**Cytosolic phospholipase A2 beta (PLA2G4B), Homo sapiens [P0C869]**

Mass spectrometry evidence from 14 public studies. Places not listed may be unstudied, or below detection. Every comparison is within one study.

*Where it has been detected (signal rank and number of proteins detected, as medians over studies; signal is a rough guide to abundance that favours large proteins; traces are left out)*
  stratum corneum | rank 680 of 3500 (1 study)
  head and neck squamous cell carcinoma tumor | rank 1300 of 9200 (1 study)
  organotypic epidermis | rank 1300 of 6700 (1 study)
  epidermis of skin equivalent | rank 1700 of 3700 (1 study)
  gingival crevicular fluid (Homo sapiens with microbial community) | rank 1600 of 2500 (1 study)
  skin organoid epidermis | rank 2800 of 7100 (1 study)
  bronchial epithelial cells | rank 3200 of 5500 (1 study)
  T-REx-293 cells | rank 4900 of 8900 (1 study)
  urothelial cells (Homo sapiens with BK polyomavirus) | rank 4600 of 7500 (1 study)
  urothelial cells | rank 4700 of 7500 (1 study)
  iPSC-derived dopaminergic neurons | rank 5100 of 8800 (1 study)

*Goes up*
  frontal cortex tissue homogenates from human donors | cerebral amyloid angiopathy vs non-demented controls (Braak 0-3) | 1.6-fold (n=5)
  laser-microdissected inner epidermis (excluding stratum corneum) of human skin biopsies | lesional vs non-lesional skin of psoriasis patients | 1.9-fold (n=8)
  laser-microdissected inner epidermis (excluding stratum corneum) of human skin biopsies | lesional psoriasis skin vs healthy control skin | 2.9-fold (n=8)
  human SW1222 colorectal cancer cells | hypoxia vs normoxia, both at pH 7.4 | 2.4-fold (n=3)
  human SW1222 colorectal cancer cells | hypoxia vs normoxia, both at pH 6.4 | 2.3-fold (n=3)
  human SW1222 colorectal cancer cells | acidic pH 6.4 vs pH 7.4, both in hypoxia | 1.7-fold (n=3)

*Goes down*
  human RPE1 cells arrested in G1 with palbociclib | enlarged cells vs contact-inhibited cells, both in palbociclib for 6 days | 1.3-fold (n=3)